Sus scrofa MEMO1 (mediator of cell motility 1)

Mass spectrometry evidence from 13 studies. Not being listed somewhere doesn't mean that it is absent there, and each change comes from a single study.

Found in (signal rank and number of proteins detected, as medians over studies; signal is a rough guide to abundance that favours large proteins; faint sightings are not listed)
- pancreatic ductal organoids — rank 1100 of 8300 (1 study)
- fermented sausage (Sus scrofa with Lactococcus lactis) — rank 750 of 1900 (1 study)
- left ventricle — rank 1400 of 5000 (1 study)
- right ventricle — rank 1500 of 5000 (1 study)
- left atrium — rank 1600 of 5200 (1 study)
- right atrium — rank 1900 of 5200 (1 study)
- skeletal muscle — rank 1400 of 3000 (1 study)
- endometrium — rank 2000 of 5100 (1 study)
- heart left ventricle — rank 1800 of 3500 (1 study)
- breast — rank 1500 of 2200 (1 study)
- liver — rank 2600 of 5600 (1 study)
- lung — rank 3200 of 6100 (1 study)
- pancreas — rank 3300 of 6500 (2 studies, 3300 to 3400)
- longissimus dorsi muscle — rank 3400 of 5100 (1 study)
- pituitary gland — rank 4200 of 6400 (1 study)

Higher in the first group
- 6 months vs 0 months old, large-body Lijiang pigs [longissimus dorsi muscle of large-body Lijiang pigs]: 3.7-fold (n=3)
- 6 months vs 0 months old, small-body Lijiang pigs [longissimus dorsi muscle of small-body Lijiang pigs]: 3-fold (n=3)